# ackA (Acetate kinase), Pseudomonas aeruginosa

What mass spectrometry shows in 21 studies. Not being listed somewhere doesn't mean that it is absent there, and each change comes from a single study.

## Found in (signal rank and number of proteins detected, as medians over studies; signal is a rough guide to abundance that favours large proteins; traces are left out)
• cultured cells (Pseudomonas aeruginosa with Pseudomonas phage WCHPA-P1) — rank 420 of 3400 (1 study)
• pellicle biofilm — rank 400 of 1800 (1 study)
• cultured cells — rank 710 of 2800 (17 studies, middle half 550 to 1000)
• cultured cells (Pseudomonas aeruginosa with Pseudomonas phage phiKZ) — rank 1500 of 3000 (2 studies, 1300 to 1700)
• intracellular in epithelial cells (Pseudomonas aeruginosa with Homo sapiens) — rank 1900 of 4200 (1 study)

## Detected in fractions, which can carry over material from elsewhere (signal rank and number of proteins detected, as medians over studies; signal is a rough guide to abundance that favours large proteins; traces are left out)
• cultured cells, membranes — rank 1100 of 3600 (1 study)

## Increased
• hydrogen peroxide (2 h) vs untreated 2 h control, in Pseudomonas aeruginosa clinical isolate LESB58 grown in cation-adjusted Mueller-Hinton broth: 1.7-fold (n=4)
• oxaborole-resistant mutant 10 vs wild type, in Pseudomonas aeruginosa cultured in LB medium to early stationary phase: 1.7-fold (n=4)
• oxaborole-resistant mutant 11 vs wild type, in Pseudomonas aeruginosa cultured in LB medium to early stationary phase: 1.6-fold (n=4)
• 6 h vs 1 h of growth, in Pseudomonas aeruginosa PA14 liquid cultures: 1.9-fold (n=4)
• 10 h vs 1 h of growth, in Pseudomonas aeruginosa PA14 liquid cultures: 1.9-fold (n=4)

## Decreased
• carbenicillin (4 h) vs untreated 4 h control, in Pseudomonas aeruginosa clinical isolate LESB58 grown in cation-adjusted Mueller-Hinton broth: 1.9-fold (n=4)